**N-alpha-Acetylarginine**

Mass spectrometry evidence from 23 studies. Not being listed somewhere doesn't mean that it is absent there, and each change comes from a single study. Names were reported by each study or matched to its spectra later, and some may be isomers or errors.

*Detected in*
- blood serum (Homo sapiens)  5 studies
- blood plasma (Homo sapiens)  2 studies
- blood plasma (Rattus norvegicus)  2 studies
- cerebrospinal fluid (Homo sapiens)  1 study
- feces (Homo sapiens)  1 study
- thyroid (Homo sapiens)  1 study
- vitreous humor (Homo sapiens)  1 study
- urine (Homo sapiens)  1 study
- liver (Macaca fascicularis)  1 study
- hepatic portal vein serum (Macaca fascicularis)  1 study
- blood plasma (Mus musculus)  1 study
- liver (Mus musculus)  1 study
- extensor digitorum longus muscle (Mus musculus)  1 study
- soleus muscle (Mus musculus)  1 study
- blood serum (Mus musculus)  1 study
- feces (Mus musculus)  1 study
- CD8+ T cells (Mus musculus)  1 study
- hippocampus (Rattus norvegicus)  1 study
- cortex (Rattus norvegicus)  1 study
- hypothalamus (Rattus norvegicus)  1 study
- gastrocnemius muscle (Rattus norvegicus)  1 study
- skeletal muscle (vastus lateralis) (Rattus norvegicus)  1 study
- heart (Rattus norvegicus)  1 study
- kidney (Rattus norvegicus)  1 study
- adrenal gland (Rattus norvegicus)  1 study
- colon (Rattus norvegicus)  1 study
- spleen (Rattus norvegicus)  1 study
- ovary (Rattus norvegicus)  1 study
- lung (Rattus norvegicus)  1 study
- small intestine (Rattus norvegicus)  1 study
- liver (Rattus norvegicus)  1 study
- white adipose tissue (Rattus norvegicus)  1 study
- vena cava (Rattus norvegicus)  1 study
- feces (microbial community with Homo sapiens)  1 study
- small intestine lumen (microbial community with Homo sapiens)  1 study
- stool (microbial community with Homo sapiens)  1 study

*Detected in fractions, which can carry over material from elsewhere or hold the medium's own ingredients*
- HT-29 cells, culture medium (Homo sapiens)  1 study
- Caco-2 cells, culture medium (Homo sapiens)  1 study
- cultured cells, culture medium (Veillonella parvula)  1 study

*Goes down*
- plasma of adult male Sprague-Dawley rats; chronic unpredictable mild stress vs unstressed control, both given saline: 2.1x (n=8)
- activated splenic naive CD8+ T cells from male C57BL/6J mice, cultured with anti-CD3, anti-CD28 and IL-2 for 24 h; G6pd knockout vs G6pd control: 5.5x (n=3)
- feces of adult male C57BL/6 mice; Altered Schaedler flora colonization vs germ-free: 1.8x (n=6)
- feces of adult male C57BL/6 mice; specific pathogen free microbiota vs germ-free: 5.1x (n=6)